Title: Gip Putative hydroxypyruvate isomerase, Drosophila melanogaster [P36951]

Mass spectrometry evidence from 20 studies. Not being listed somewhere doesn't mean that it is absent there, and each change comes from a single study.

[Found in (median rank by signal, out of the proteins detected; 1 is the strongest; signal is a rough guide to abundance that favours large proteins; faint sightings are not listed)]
- preblastoderm embryo extract	no. 220 of 2500 (1 study)
- midgut	no. 240 of 1400 (3 studies, 180 to 570)
- head	no. 670 of 4600 (4 studies, 290 to 1100)
- embryo	no. 400 of 1600 (1 study)
- whole body	no. 610 of 3100 (3 studies, 590 to 780)
- larva	no. 800 of 5100 (2 studies, 700 to 900)
- S2R+ cells	no. 800 of 4200 (1 study)
- prepupa	no. 1100 of 6900 (1 study)
- male accessory gland	no. 830 of 1500 (1 study)
- testis	no. 1700 of 5700 (1 study)
- flight muscle	no. 1200 of 2200 (1 study)

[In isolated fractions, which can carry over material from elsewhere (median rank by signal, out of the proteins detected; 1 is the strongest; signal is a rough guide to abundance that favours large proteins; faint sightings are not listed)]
- L2-4 cells, cytoplasm	no. 640 of 3300 (1 study)
- L2-4 cells, membranes	no. 1100 of 3900 (1 study)

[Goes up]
- chromatin-enriched fraction of Drosophila ovarian somatic cells (OSCs) | Piwi knockdown vs EGFP control knockdown | 5.4× (n=3)

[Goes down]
- intestines of adult Drosophila melanogaster | lgl mutant vs wild type, at 6 h | 2.3× (n=3)